Drosophila melanogaster hlk, Lethal (2) 01289, isoform F [E1JGY6]

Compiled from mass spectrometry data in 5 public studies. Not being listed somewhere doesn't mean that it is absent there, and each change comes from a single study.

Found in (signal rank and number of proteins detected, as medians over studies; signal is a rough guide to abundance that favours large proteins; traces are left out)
• larva  rank 400 of 5100 (2 studies, 360 to 450)
• prepupa  rank 490 of 6900 (1 study)

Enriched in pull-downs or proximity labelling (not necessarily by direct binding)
• DNA pull-downs of in vitro assembled chromatin from Drosophila melanogaster embryo extract incubated with adult head nuclear extract | meta-loop anchor L34_A39 DNA vs control DNA pull-down | 2.1x (n=3)
• anti-HA pull-downs from body-wall carcass of third-instar Drosophila melanogaster larvae expressing the transgene in muscle (Mef2-GAL4) | HA-LUBEL 1-872 pull-down vs LacZ control | 17x (n=2)
• streptavidin pull-downs of biotinylated proteins from flies with pan-neuronal expression of TurboID-Rab2 | active TurboID-Rab2 Q65L vs inactive TurboID-Rab2 S20N | 2.8x (n=4)